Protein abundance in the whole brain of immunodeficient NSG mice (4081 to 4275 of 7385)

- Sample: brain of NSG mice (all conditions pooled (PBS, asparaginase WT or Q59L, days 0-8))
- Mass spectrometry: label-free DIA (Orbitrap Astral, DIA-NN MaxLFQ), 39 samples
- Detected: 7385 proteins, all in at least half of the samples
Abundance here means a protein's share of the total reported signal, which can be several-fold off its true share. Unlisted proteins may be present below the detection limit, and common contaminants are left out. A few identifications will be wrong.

Gene	Protein id	Amount (ppm)
Swap70	Q6A028	24
Lsm14b	Q8CGC4	24
Dhx29	Q6PGC1	24
Tmppe	D3Z286	24
Sgcb	P82349	24
Plppr3	Q7TPB0	24
Zc3h18	Q0P678	24
Snrpc	Q62241	24
Slc7a11	Q9WTR6	24
Acad11	Q80XL6	24
Frmd4a	Q8BIE6	24
Yes1	Q04736	24
Vwa1	Q8R2Z5	24
Magi3	Q9EQJ9	24
Ufsp2	Q99K23	24
Baiap3	Q80TT2	24
Snx18	Q91ZR2	24
Kit	P05532	24
D17h6s53e	Q9Z1R4	24
Kctd13	Q8BGV7	24
Spon1	Q8VCC9	24
Pcif1	P59114	24
Arid1a	A2BH40	24
Slc44a2	Q8BY89	24
Fam185a	Q7TPD2	24
Tspyl4	Q8VD63	24
Heatr6	Q6P1G0	24
Coq4	Q8BGB8	23
Sestd1	Q80UK0	23
Bacc1	Q9DCT6	23
Prmt3	Q922H1	23
Rapgef1	A0A5F8MPI9	23
Nucb2	P81117	23
Pcdhb14	Q6PB90	23
Chchd7	Q8K2Q5	23
Rpp30	O88796	23
Wdr6	Q99ME2	23
Tesc	Q9JKL5	23
Cd2bp2	Q9CWK3	23
Enpp2	Q9R1E6	23
Kcnj3	P63250	23
Nexn	Q7TPW1	23
Nr3c1	P06537	23
Pip5k1a	P70182	23
Rimoc1	Q8BR90	23
Irf2bpl	Q8K3X4	23
Zdhhc13	Q9CWU2	23
H1f10	A0A991ENW0	23
Mrpl46	Q9EQI8	23
Prr36	E9PV26	23
Htra1	Q9R118	23
Syt6	Q9R0N8	23
Mtif2	Q91YJ5	23
Nploc4	P60670	23
Hmgb2	P30681	23
Actl6a	Q9Z2N8	23
Bscl2	Q9Z2E9	23
Polr2l	P62876	23
Polr2e	Q80UW8	23
Slc25a36	Q922G0	23
Rbm26	Q6NZN0	23
Nsmf	Q99NF2	23
Rpap3	Q9D706	23
Tbk1	Q9WUN2	23
Tgfbrap1	Q3UR70	23
Lima1	Q9ERG0	23
Anapc4	Q91W96	23
Rnf213	E9Q555	23
Mrps26	Q80ZS3	23
Dcaf5	Q80T85	23
Akt2	Q60823	23
Cdv3	Q4VAA2	23
Syap1	Q9D5V6	23
Skic3	F8VPK0	23
Cuta	Q9CQ89	23
Bnip3	O55003	23
Tenm2	Q9WTS5	23
Tmed5	Q9CXE7	23
Csnk1g1	Q8BTH8	23
Dvl3	Q61062	23
Pts	Q9R1Z7	23
Rnf114	Q9ET26	23
Nup133	Q8R0G9	23
Morn4	Q6PGF2	23
Mast1	Q9R1L5	23
Josd2	Q9CR30	23
Haghl	Q9DB32	23
Mri1	Q9CQT1	23
Foxred1	Q3TQB2	23
Fam110b	Q8C739	23
Ppcs	Q8VDG5	23
Afg3l1	Q920A7	23
Ddrgk1	Q80WW9	23
Zmpste24	Q80W54	23
Tbc1d9b	Q5SVR0	23
Ptgfrn	Q9WV91	23
Sel1l	Q9Z2G6	23
Exosc9	Q9JHI7	23
Dhx36	Q8VHK9	23
Kidins220	E9Q9B7	23
Herc1	E9PZP8	23
Atp2c1	Q80XR2	23
Tle3	Q08122	23
Patj	Q63ZW7	23
Washc3	Q9CR27	23
Adcy8	P97490	23
Cog1	Q9Z160	23
Sco2	Q8VCL2	23
Arfgap3	Q9D8S3	23
Ythdf1	P59326	23
Chmp2a	Q9DB34	23
Snx9	Q91VH2	23
Slirp	Q9D8T7	23
Gna12	P27600	23
Eif2b2	Q99LD9	23
Cnnm4	Q69ZF7	23
Mipep	A6H611	23
Cdr2l	A2A6T1	23
Dmwd	Q08274	23
Mvd	Q99JF5	23
Rbm22	Q8BHS3	23
Vps8	Q0P5W1	23
Mxra8	Q9DBV4	23
Pld2	P97813	23
Doc2a	Q7TNF0	23
Zer1	Q80ZJ6	23
Csmd2	V9GX34	23
Tex264	E9Q137	23
Tapt1	Q4VBD2	23
Dock7	Q8R1A4	23
Pex3	Q9QXY9	22
Ptprm	P28828	22
Mlst8	Q9DCJ1	22
Jph3	Q9ET77	22
Sbno1	Q689Z5	22
Ankrd46	Q8BTZ5	22
Cox18	Q8VC74	22
Gbp9	Q8BTS3	22
Ppp1r8	Q8R3G1	22
Mkrn2	Q9ERV1	22
Polr3e	Q9CZT4	22
Itga6	Q61739	22
Adcyap1r1	P70205	22
Pcnt	P48725	22
Hrc	G5E8J6	22
Stk10	O55098	22
Cdkn2aip	Q8BI72	22
Carmil1	Q6EDY6	22
Sun2	Q8BJS4	22
Naaa	Q9D7V9	22
Bcas2	Q9D287	22
Ccdc47	Q9D024	22
Serpinf1	P97298	22
Rcan2	Q9JHG2	22
Sec23b	Q9D662	22
Scrn2	Q8VCA8	22
Akap9	Q70FJ1	22
Ntng1	Q8R4G0	22
Als2	Q920R0	22
Cpeb3	Q7TN99	22
Fsd1l	Q8BYN5	22
Syt17	Q920M7	22
Zfand2b	Q91X58	22
Gns	Q8BFR4	22
Hace1	Q3U0D9	22
Cert1	Q9EQG9	22
Apoh	Q01339	22
Commd9	Q8K2Q0	22
Uprt	B1AVZ0	22
Jcad	Q5DTX6	22
Vps39	Q8R5L3	22
Ablim3	Q69ZX8	22
Polr2a	P08775	22
Rap2a	Q80ZJ1	22
Pcdh9	F8VPK8	22
Galnt2	Q6PB93	22
Cnst	Q8CBC4	22
Brcc3	P46737	22
Itpk1	Q8BYN3	22
Ash2l	Q91X20	22
Lrrc4	Q99PH1	22
Oxsm	Q9D404	22
Mlc1	Q8VHK5	22
Abhd17b	Q7M759	22
Tmed4	Q8R1V4	22
Cog7	Q3UM29	22
Slc6a5	Q761V0	22
Actbl2	Q8BFZ3	22
Tcof1	O08784	22
Mapk14	P47811	22
Cmtm6	Q9CZ69	22
Gtf3c4	Q8BMQ2	22
Nudt16l1	Q8VHN8	22
Fryl	F8VQ05	22
Lpcat3	Q91V01	22